Mus musculus Slc35f6 (Solute carrier family 35 member F6)

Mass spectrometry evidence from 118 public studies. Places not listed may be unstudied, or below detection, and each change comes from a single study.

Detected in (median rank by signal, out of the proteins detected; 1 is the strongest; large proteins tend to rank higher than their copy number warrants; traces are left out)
splenic red pulp macrophages; no. 560 of 6400 (1 study)
liver-recruited macrophages; no. 940 of 4600 (1 study)
peritoneal macrophages; no. 1700 of 6800 (1 study)
cultured microglia; no. 1900 of 7000 (1 study)
cardiomyocytes; no. 1700 of 5500 (1 study)
left ventricle; no. 1700 of 5000 (2 studies, 1500 to 2000)
spinal cord stem cell cultures; no. 2300 of 7700 (1 study)
MII oocytes; no. 2000 of 5200 (2 studies, 1600 to 2300)
gonadal white adipocytes; no. 2400 of 7600 (1 study)
late 1-cell embryo; no. 2100 of 5200 (2 studies, 1900 to 2300)
lymph node fibroblastic reticular cells; no. 1500 of 2800 (1 study)
late 2-cell embryo; no. 2100 of 5200 (2 studies, 2100 to 2200)
bone marrow-derived macrophages; no. 2400 of 6200 (7 studies, 1400 to 5200)
spinal cord macrophages; no. 2900 of 8400 (1 study)
BV-2 cells; no. 2700 of 7100 (2 studies, 2600 to 2700)
IMG microglial cells; no. 2900 of 7700 (2 studies, 2200 to 3600)
Neuro-2a cells; no. 2900 of 7200 (2 studies, 2500 to 3400)
nucleus pulposus; no. 2200 of 4300 (1 study)
brown adipose tissue; no. 2800 of 6100 (2 studies, 2400 to 3200)
dorsal root ganglion; no. 3400 of 8800 (2 studies, 3300 to 3600)
neuroblastoma tumor; no. 3400 of 8200 (2 studies, 2700 to 4100)
visceral adipose tissue; no. 3500 of 8700 (1 study)
pancreatic cancer cells; no. 3300 of 7100 (1 study)
NCU10K cells; no. 2400 of 3600 (1 study)
C2C12 cells; no. 3500 of 7200 (1 study)
preosteoclasts; no. 3100 of 5600 (1 study)
heart; no. 3100 of 5700 (4 studies, 2600 to 4200)
subcutaneous adipose tissue; no. 3900 of 8700 (1 study)
RAW264.7 cells; no. 3400 of 6200 (1 study)
spleen; no. 3900 of 8300 (3 studies, 3100 to 5200)
microglia; no. 3400 of 6400 (6 studies, 1000 to 5100)
intestinal epithelial cells; no. 3700 of 7300 (1 study)
cortical astrocytes; no. 3500 of 6500 (1 study)
N9 microglia; no. 3500 of 6300 (1 study)
immortalized bone marrow-derived macrophages; no. 3600 of 6300 (1 study)
primary neurons; no. 4300 of 9200 (1 study)
MIN6 cells; no. 4200 of 8300 (1 study)
fibroblasts; no. 4100 of 7900 (1 study)
brain; no. 4000 of 7200 (2 studies, 3400 to 4400)
liver sinusoidal endothelial cells; no. 3800 of 6500 (1 study)
NIH-3T3 cells; no. 3500 of 5500 (2 studies, 2900 to 4000)
NSC-34 cells; no. 3800 of 6300 (1 study)
tenocytes; no. 3800 of 6200 (1 study)
ovary; no. 3700 of 5900 (1 study)
Th17 cells; no. 3700 of 6000 (1 study)
liver; no. 3900 of 6600 (12 studies, middle half 3300 to 4300)
cancer-associated fibroblasts; no. 3600 of 5500 (1 study)
pericytes; no. 3500 of 5000 (1 study)
blood myeloid cells; no. 3800 of 6000 (1 study)
cortical neurons; no. 4200 of 6900 (3 studies, 3900 to 4800)
colon; no. 4800 of 8700 (2 studies, 4400 to 5100)
hippocampal neurons; no. 4500 of 8000 (1 study)
pancreas; no. 4400 of 7400 (2 studies, 4000 to 4900)
podocytes; no. 4400 of 7400 (1 study)
J774A.1 cells; no. 4000 of 5900 (1 study)
embryonic fibroblasts; no. 4500 of 7600 (6 studies, 3900 to 5600)
kidney; no. 4300 of 6700 (5 studies, 2200 to 5600)
brain endothelial cells; no. 4600 of 7200 (1 study)
small intestine; no. 4500 of 6900 (1 study)
glomeruli; no. 5600 of 9700 (1 study)
lung; no. 5400 of 8800 (4 studies, 4400 to 6600)
cerebral cortex; no. 4900 of 7200 (3 studies, 4200 to 6000)
thoracic aorta; no. 5400 of 7900 (1 study)

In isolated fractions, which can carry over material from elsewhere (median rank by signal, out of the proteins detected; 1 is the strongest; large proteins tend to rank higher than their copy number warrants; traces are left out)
bone marrow, membranes; no. 2600 of 8900 (1 study)

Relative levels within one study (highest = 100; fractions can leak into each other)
cultured microglia 100, BV-2 cells 80, microglia 26
paw skin 100, dorsal spinal cord 65, dorsal root ganglion 65
fractions of 4T1 cells: motile vesicles 100, 2800 g pellet 96, blebbisomes 84, small extracellular vesicles 41, down to large extracellular vesicles 36

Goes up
Compound 27 Elovl1 inhibitor (7 days) vs vehicle — membrane fraction of bone marrow cells from INR leukemic mice co-cultured with bone marrow endothelial cells — 1.7-fold (n=3)
sorafenib vs DMSO — C2C12 mouse myotubes — 1.7-fold (n=3)
CD3/CD28 activation for 24 h vs non-stimulated, empty vector — primary CD4+ T cells from mice transduced with an empty vector — 1.8-fold (n=4)
CD3/CD28 activation for 48 h vs non-stimulated, empty vector — primary CD4+ T cells from mice transduced with an empty vector — 2-fold (n=4)
Foxk1 knockout vs wild type, CD3/CD28 stimulation for 24 h — CD8+ T cells from wild-type mice — 2-fold (n=4)
CYLD-deficient vs wild-type, day 3 of reprogramming — mouse embryonic fibroblasts and early iPSC colonies during reprogramming with Yamanaka factors — 2.3-fold (n=3)
cardiac-specific Cox10 knockout vs wild type — heart of young mice — 1.7-fold (n=5)
Foxn1 overexpression vs GFP control, both in normoxia — cultured mouse keratinocytes co-cultured with dermal fibroblasts — 1.7-fold
AML1-ETO-driven vs MLL-AF9-driven leukemia — leukemia stem cell-enriched GFP+Kit+ bone marrow cells from mice transplanted with LSK cells transduced with an oncogene — 5-fold (n=4)
Slc6a6 (TauT) knockout vs wild type — Lin-negative leukemia stem cells sorted from spleens of leukemic mice — 1.7-fold (n=5)
CCl4 vs olive oil control — liver of male C57BL/6 mice — 1.4-fold (n=3)
liver-specific Lonp1 knockout vs wild type — liver of mice — 1.6-fold (n=3)
fast food-mimicking diet vs low-fat diet, both at 22 °C for 24 weeks — liver of adult male mice — 1.8-fold (n=6)
bleomycin-induced fibrosis at day 28 vs healthy day 0 — lung tissue of mice — 1.9-fold (n=4)
450 mOsm/l medium vs 350 mOsm/l control, both at 37 °C — quiescent primary lung fibroblasts from mice, grown to confluence in culture — 2.2-fold (n=2)
poly(I:C) (10 µg/ml, 24 h) vs untrained — macrophages differentiated in culture from mouse Hoxb8 progenitors with M-CSF — 1.6-fold (n=4)
IgE and IL-4 vs untreated — cultured primary mouse mast cells — 2-fold (n=4)
IgE and IL-33 vs untreated — cultured primary mouse mast cells — 1.7-fold (n=4)
IL-4 and IL-33 vs untreated — cultured primary mouse mast cells — 1.6-fold (n=4)
IgE, IL-4 and IL-33 vs untreated — cultured primary mouse mast cells — 2.1-fold (n=4)
day 21 vs day 7 of osteogenic differentiation — matrix vesicles isolated from extracellular matrix of MC3T3-E1 mouse osteoblast cultures — 1.6-fold (n=3)
osmotic stress (sucrose 450 mosm/L, 24 h) vs control medium, both mock transfected — mouse embryonic fibroblast (MEF) cells — 2.7-fold (n=5)
osmotic stress (sucrose 450 mosm/L, 24 h) vs control medium, both Bpgm knockdown — mouse embryonic fibroblast (MEF) cells — 2.9-fold (n=5)
APP NL-G-F knock-in vs wild type, 12 months old — CD11b-positive microglia isolated from cerebrum of mice — 1.5-fold (n=3)
Cln3Δex7/8 homozygous vs control, at 12 months of age — acutely isolated (CD11b MACS) microglia from mice — 1.5-fold (n=4)
beta-cell Vps41 knockout vs floxed control — pancreatic islets of female mice — 2.7-fold (n=3)
high-fat diet vs control diet — visceral white adipose tissue of adult male C57BL/6 mice — 2-fold (n=6)

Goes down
heterozygous Chchd10 mutant knock-in vs wild type — heart tissue of mice — 1.5-fold (n=4)
Kdm5b knockout pool vs wild type, both with LPS for 24 h — immortalized adult-derived mouse microglial (IMG) cells — 1.8-fold (n=3)

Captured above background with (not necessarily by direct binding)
LysoTag lysosome IP vs mock IP, wild-type VPS35 — anti-HA pull-downs from immortalized mouse embryonic fibroblasts — 35-fold (n=6)
LysoTag lysosome IP vs mock IP, VPS35 D620N — anti-HA pull-downs from immortalized mouse embryonic fibroblasts — 40-fold (n=6)
LysoTag lysosome IP vs mock IP — anti-HA pull-downs from homozygous VPS35 D620N knock-in mouse embryonic fibroblasts — 23-fold (n=6)
TMEM192-3xHA Lyso-IP vs TMEM192-2xFlag control IP — lysosomal immunoprecipitates from doxycycline-inducible Cas9 mouse embryonic fibroblasts expressing TMEM192 tags — 4.3-fold (n=4)
hydroxylamine-treated vs no-hydroxylamine control, untreated cells — acyl-biotin exchange pull-downs from immortalized mouse bone marrow-derived macrophages — quantified only in untreated HA+ (n=3)
hydroxylamine-treated vs no-hydroxylamine control, LPS-stimulated cells — acyl-biotin exchange pull-downs from immortalized mouse bone marrow-derived macrophages — quantified only in LPS HA+ (n=3)
TMEM192-3xHA anti-HA LysoIP vs untagged background, cells without human APOE — anti-HA lysosome immunoprecipitates from mouse Neuro-2a neuroblastoma cells — 52-fold (n=3)
TMEM192-3xHA anti-HA LysoIP vs untagged background, cells expressing human APOE3 — anti-HA lysosome immunoprecipitates from mouse Neuro-2a neuroblastoma cells — 120-fold (n=3)
TMEM192-3xHA anti-HA LysoIP vs untagged background, cells expressing human APOE4 — anti-HA lysosome immunoprecipitates from mouse Neuro-2a neuroblastoma cells — 320-fold (n=3)
SSBP1 antibody vs PABPC1 antibody — antibody-guided proximity-labeling pull-downs from mouse RAW264.7 macrophage cells — 4.5-fold (n=3)

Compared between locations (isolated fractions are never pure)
MoVes vs small EVs — extracellular vesicles from mouse 4T1 breast cancer cells — 2.7-fold higher (n=3)
MoVes vs large EVs — extracellular vesicles from mouse 4T1 breast cancer cells — 2.4-fold higher (n=3)

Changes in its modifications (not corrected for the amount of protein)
S364 phosphorylation (Q8VE96): dexamethasone vs untreated, both unstimulated — mouse 3T3-L1 adipocytes differentiated in culture — 4.9-fold lower (n=4)
T366 phosphorylation (Q8VE96): dexamethasone vs untreated, both insulin-stimulated — mouse 3T3-L1 adipocytes differentiated in culture — 4.3-fold lower (n=4)
T366 phosphorylation (Q8VE96): dexamethasone vs untreated, both unstimulated — mouse 3T3-L1 adipocytes differentiated in culture — 4.2-fold lower (n=4)